Protein changes in Mycobacterium smegmatis overexpressing M. tuberculosis PknB kinase versus empty vector

PknB is an essential serine/threonine protein kinase of mycobacteria, sensing the cell wall through extracellular PASTA domains and regulating growth, division and mycolic acid synthesis by phosphorylating many proteins. Wild-type M. tuberculosis PknB was overexpressed from a plasmid in M. smegmatis mc2155 and the whole-cell proteome was compared by label-free LC-MS/MS with cells carrying the empty vector.

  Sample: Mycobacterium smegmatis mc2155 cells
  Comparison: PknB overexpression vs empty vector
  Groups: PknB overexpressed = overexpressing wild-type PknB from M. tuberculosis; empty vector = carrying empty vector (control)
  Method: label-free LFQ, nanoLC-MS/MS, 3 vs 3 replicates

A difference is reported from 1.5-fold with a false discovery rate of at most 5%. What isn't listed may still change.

Of 3331 proteins tested, 78 were higher and 62 lower in “PknB overexpressed” than in “empty vector”.

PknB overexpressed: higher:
gene name	description	matched species	factor	same direction in
MSMEG_1101	Uncharacterized protein	Mycolicibacterium smegmatis	120x	3/3
MSMEI_0570	Anti-sigma-factor antagonist	Mycolicibacterium smegmatis	10x	3/3
MSMEI_6401	Haemophore haem-binding domain-containing protein	Mycolicibacterium smegmatis	9.2x	3/3
MSMEI_5668	Thiamine pyrophosphate enzyme-like TPP binding region	Mycolicibacterium smegmatis	7.1x	3/3
MSMEI_0424	Urea amidolyase related protein	Mycolicibacterium smegmatis	5.8x	3/3
MSMEI_0425	Allophanate hydrolase subunit 1	Mycolicibacterium smegmatis	5x	3/3
MSMEG_1802	ChaB protein	Mycolicibacterium smegmatis	3.3x	3/3
MSMEI_3340	Ferritin-like domain-containing protein	Mycolicibacterium smegmatis	3.1x	3/3
MSMEG_5308	Seven-bladed beta-propeller protein MSMEG_5308	Mycolicibacterium smegmatis	3x	3/3
MSMEI_3060	Putative transcriptional regulatory protein	Mycolicibacterium smegmatis	3x	3/3
MSMEI_0668	Molybdopterin dehydrogenase, FAD-binding protein	Mycolicibacterium smegmatis	2.9x	3/3
MSMEI_5254	Short-chain dehydrogenase/reductase SDR	Mycolicibacterium smegmatis	2.8x	3/3
MSMEI_3810	Diaminobutyrate--2-oxoglutarate aminotransferase	Mycolicibacterium smegmatis	2.7x	3/3
MSMEI_5467	FHA domain containing protein	Mycolicibacterium smegmatis	2.7x	3/3
mbtB	Phenyloxazoline synthase mbtB	Mycolicibacterium smegmatis	2.4x	3/3
MSMEI_0258	Orn/Lys/Arg decarboxylase, major region	Mycolicibacterium smegmatis	2.4x	3/3
MSMEI_6052	Catalase	Mycolicibacterium smegmatis	2.4x	3/3
mysB	RNA polymerase sigma factor	Mycobacterium smegmatis	2.4x	3/3
MSMEI_1081	Aconitate hydratase	Mycolicibacterium smegmatis	2.4x	3/3
hpf	Ribosome hibernation promoting factor	Mycolicibacterium smegmatis	2.3x	3/3
MSMEG_1771	Methylase, putative	Mycolicibacterium smegmatis	2.2x	3/3
MSMEI_5136	Conserved transmembrane protein	Mycolicibacterium smegmatis	2.2x	3/3
MSMEI_1339	Fructose-1-phosphate kinase and related fructose-6-phosphate kinase (PfkB) (1-phosphofructokinase protein)	Mycolicibacterium smegmatis	2.2x	3/3
MSMEG_1772	Iron-binding zinc finger CDGSH type domain-containing protein	Mycolicibacterium smegmatis	2.2x	3/3
MSMEG_6767	Mycocerosic acid synthase	Mycolicibacterium smegmatis	2.1x	3/3
MSMEI_0574	Rhamnulose-1-phosphate aldolase/alcohol dehydrogenase	Mycolicibacterium smegmatis	2x	3/3
MSMEI_2065	Secreted protein	Mycolicibacterium smegmatis	2x	3/3
MSMEI_5334	Serine protease PepD	Mycolicibacterium smegmatis	2x	3/3
MSMEI_1908	IF2 family translation initiation factor	Mycolicibacterium smegmatis	2x	3/3
MSMEI_4775	Beta-lactamase-like protein	Mycolicibacterium smegmatis	2x	3/3
MSMEI_1748	Luciferase-like protein	Mycolicibacterium smegmatis	2x	3/3
MSMEI_2251	Cyclohexanone monooxygenase	Mycolicibacterium smegmatis	2x	3/3
MSMEG_1773	Iron-containing redox enzyme family protein	Mycolicibacterium smegmatis	1.9x	3/3
MSMEG_1783	Uncharacterized protein	Mycolicibacterium smegmatis	1.9x	3/3
MSMEI_0024	Putative L-ornithine 5-/L-lysine 6-monooxygenase	Mycolicibacterium smegmatis	1.9x	3/3
MSMEI_6051	Hemerythrin HHE cation binding region	Mycolicibacterium smegmatis	1.9x	3/3
MSMEI_4580	Uncharacterized protein	Mycolicibacterium smegmatis	1.9x	2/2
MSMEI_2416	Transcriptional regulator, MarR family	Mycolicibacterium smegmatis	1.9x	3/3
MSMEG_4511	Linear gramicidin synthetase subunit B	Mycolicibacterium smegmatis	1.9x	3/3
MSMEG_0267	Esterase	Mycolicibacterium smegmatis	1.8x	3/3
MSMEG_2415	Hemerythrin HHE cation binding region	Mycolicibacterium smegmatis	1.8x	3/3
MSMEI_0746	Cytochrome P450 FAS1	Mycolicibacterium smegmatis	1.8x	3/3
MSMEI_1907	CsbD-like protein	Mycolicibacterium smegmatis	1.7x	3/3
MSMEI_3384	Acyl-CoA ligase FadD31	Mycolicibacterium smegmatis	1.7x	3/3
MSMEI_0654	Alcohol dehydrogenase GroES domain protein	Mycolicibacterium smegmatis	1.7x	3/3
MSMEI_6071	Catalase	Mycolicibacterium smegmatis	1.7x	3/3
MSMEG_0987	Transmembrane protein	Mycolicibacterium smegmatis	1.7x	3/3
irpA	IrpA	Mycolicibacterium smegmatis	1.7x	3/3
MSMEG_3543	Soluble secreted antigen MPT53	Mycolicibacterium smegmatis	1.7x	3/3
MSMEI_2066	Uncharacterized protein	Mycolicibacterium smegmatis	1.7x	3/3
MSMEI_4794	Methylmalonyl CoA epimerase	Mycolicibacterium smegmatis	1.7x	3/3
MSMEG_5722	Uncharacterized protein	Mycolicibacterium smegmatis	1.7x	3/3
MSMEG6579	Putative helicase	Mycolicibacterium smegmatis	1.7x	3/3
MSMEI_5055	NAD-dependent epimerase/dehydratase	Mycolicibacterium smegmatis	1.6x	3/3
MSMEI_4590	Alpha/beta hydrolase fold protein	Mycolicibacterium smegmatis	1.6x	3/3
MSMEI_1069	Amidohydrolase 3	Mycolicibacterium smegmatis	1.6x	3/3
MSMEI_4375	ArsR family transcriptional regulator	Mycolicibacterium smegmatis	1.6x	3/3
MSMEI_1745	Rho termination factor-like N-terminal domain-containing protein	Mycolicibacterium smegmatis	1.6x	3/3
MSMEG_1131	Tryptophan-rich sensory protein	Mycolicibacterium smegmatis	1.6x	3/3
MSMEI_3339	Polyketide cyclase / dehydrase and lipid transport	Mycolicibacterium smegmatis	1.6x	3/3
MSMEI_6140	Uncharacterized protein	Mycolicibacterium smegmatis	1.6x	3/3
mpa	Proteasome-associated ATPase	Mycolicibacterium smegmatis	1.6x	3/3
pepA	Probable cytosol aminopeptidase	Mycolicibacterium smegmatis	1.6x	3/3
MSMEI_3479	Glyoxalase/bleomycin resistance protein/dioxygenase	Mycolicibacterium smegmatis	1.6x	3/3
MSMEI_6438	Alcohol dehydrogenase GroES-like protein	Mycolicibacterium smegmatis	1.5x	3/3
MSMEI_1843	Choline/carnitine/betaine transporter	Mycolicibacterium smegmatis	1.5x	3/3
MSMEI_1723	Prokaryotic metallothionein	Mycolicibacterium smegmatis	1.5x	3/3
MSMEI_6485	Integral membrane protein	Mycolicibacterium smegmatis	1.5x	3/3
MSMEI_3722	UspA domain protein	Mycolicibacterium smegmatis	1.5x	3/3
MSMEI_0521	Intracellular protease, PfpI family	Mycolicibacterium smegmatis	1.5x	3/3
MSMEI_1739	Short-chain dehydrogenase/reductase SDR	Mycolicibacterium smegmatis	1.5x	3/3
MSMEI_3218	Aldehyde dehydrogenase	Mycolicibacterium smegmatis	1.5x	3/3
MSMEI_1439	Luciferase-like protein	Mycolicibacterium smegmatis	1.5x	3/3
MSMEI_4591	SAM-dependent methyltransferase	Mycolicibacterium smegmatis	1.5x	3/3
MSMEI_3808	Ectoine hydroxylase	Mycolicibacterium smegmatis	1.5x	3/3
MSMEI_2286	Phytoene synthase	Mycolicibacterium smegmatis	1.5x	3/3
MSMEG_1743	Fatty acid desaturase	Mycolicibacterium smegmatis	1.5x	3/3

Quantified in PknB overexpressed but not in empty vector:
gene	name	replicates detected
MSMEG_2159	Uncharacterized protein	3/3

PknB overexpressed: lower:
gene	name	factor	same direction in
pks5	Mycocerosic acid synthase-like polyketide synthase	6.4x	3/3
MSMEI_2542	3-oxoadipate enol-lactone hydrolase/4-carboxymuconolactone decarboxylase	3.9x	3/3
MSMEI_0515	Short-chain dehydrogenase/reductase SDR	3.3x	3/3
MSMEG_1261	Uncharacterized protein	2.9x	3/3
MSMEG_6238	Putative two-component system sensor kinase	2.8x	3/3
MSMEG_1932	MmpS3 protein	2.7x	3/3
MSMEI_5635	Integral membrane protein	2.7x	3/3
MSMEI_5621	Cell envelope-related transcriptional attenuator	2.5x	3/3
MSMEG_1414	Amidinotransferase	2.5x	3/3
MSMEG_3674	PASTA domain-containing protein	2.4x	3/3
MSMEG_1264	Prophage Lp1 protein 5	2.2x	3/3
MSMEI_1671	ABC sugar transporter, ATPase subunit	2.1x	3/3
MSMEI_5140	Rhodanese-like protein	2.1x	3/3
whiB7	Transcriptional regulator WhiB7	2.1x	3/3
MSMEI_1998	Major facilitator superfamily MFS_1	2x	3/3
MSMEI_1213	ScoMcrA-like DNA sulfur-binding domain-containing protein	2x	3/3
MSMEI_1202	DUF4352 domain-containing protein	2x	3/3
MSMEG_1706	Xylose transport system permease protein XylH	2x	3/3
MSMEI_1665	ABC transporter (ATP-binding protein)	2x	3/3
MSMEI_0111	ABC transporter related protein	2x	3/3
MSMEI_1673	Ribulokinase	2x	3/3
araA	L-arabinose isomerase	1.9x	3/3
MSMEG_1546	Coenzyme B12-dependent glycerol dehydrogenase small subunit	1.9x	3/3
MSMEG_5968	Polysaccharide biosynthesis protein	1.9x	3/3
MSMEI_6076	Response regulator, two-component system	1.9x	3/3
mce1C	MCE-family protein MCE1c	1.9x	3/3
MSMEI_1672	Periplasmic binding protein/LacI transcriptional regulator	1.9x	3/3
MSMEI_4614	Fatty-acid-CoA ligase FadD23	1.9x	3/3
mftC	Mycofactocin maturase MftC	1.8x	3/3
MSMEI_1674	L-ribulose-5-phosphate 4-epimerase	1.8x	3/3
mce2D	MCE-family protein MCE1d	1.8x	3/3
MSMEG_3306	Zinc-binding alcohol dehydrogenase	1.8x	3/3
nrdF2	Ribonucleoside-diphosphate reductase subunit beta	1.8x	3/3
nrdH	Glutaredoxin electron transport component of NRDEF (Glutaredoxin-like protein) NrdH	1.7x	3/3
MSMEG_5435	Putative ligase MSMEG_5435/MSMEI_5285	1.7x	3/3
MSMEI_4648	Twin-arginine translocation pathway signal	1.7x	3/3
nrdI	Protein nrdI	1.7x	3/3
MSMEI_2588	Alkanesulfonate monooxygenase	1.7x	3/3
MSMEI_2729	Phospho-2-dehydro-3-deoxyheptonate aldolase	1.7x	3/3
MSMEI_1013	Intersectin-EH binding protein Ibp1	1.6x	3/3
MSMEI_1641	Flavin-containing monooxygenase FMO	1.6x	3/3
MSMEI_3658	Conserved membrane protein	1.6x	3/3
MSMEG_6239	1,3-propanediol dehydrogenase	1.6x	3/3
MSMEI_1664	ABC transporter sugar-binding protein	1.6x	3/3
pknG	Serine/threonine-protein kinase PknG	1.6x	3/3
MSMEI_0772	Conserved membrane protein	1.6x	3/3
MSMEI_1667	HAD-superfamily hydrolase, subfamily IA, variant 3	1.6x	3/3
MSMEG_4301	Acyl-CoA synthase	1.6x	3/3
MSMEI_1160	DUF5652 domain-containing protein	1.6x	3/3
MSMEI_0110	Substrate-binding region of ABC-type glycine betaine transport system	1.5x	3/3
lysX	Lysylphosphatidylglycerol biosynthesis bifunctional protein LysX	1.5x	3/3
MSMEI_0536	ABC transporter ATP-binding protein	1.5x	3/3
MSMEI_3185	ABC transporter related protein	1.5x	3/3
panB	3-methyl-2-oxobutanoate hydroxymethyltransferase	1.5x	3/3
cysH	Adenosine 5'-phosphosulfate reductase	1.5x	3/3
MSMEI_6132	Aldehyde Dehydrogenase	1.5x	3/3
MSMEI_3166	Branched chain amino acid transport permease	1.5x	3/3
MSMEI_1511	Glycerol dehydratase	1.5x	3/3
secE	Protein translocase subunit SecE	1.5x	3/3
MSMEI_3428	Alpha/beta hydrolase fold protein	1.5x	3/3
MSMEI_0979	2-isopropylmalate synthase LeuA allosteric (dimerisation) domain-containing protein	1.5x	3/3
pbpB	Penicillin-binding protein PbpB	1.5x	3/3

The largest rise is in the uncharacterized protein MSMEG_1101, followed by an anti-sigma-factor antagonist, a haem-binding protein and a pair of urea amidolyase-related and allophanate hydrolase enzymes. Several proteins for pentose uptake and use fall together, including L-arabinose isomerase, ribulokinase, an ABC sugar transporter and the xylose permease XylH, alongside Pks5 and the regulator WhiB7. Strains expressing a kinase-dead form show only a small part of these changes, so most depend on kinase activity, though indirect effects of strong overexpression cannot be excluded.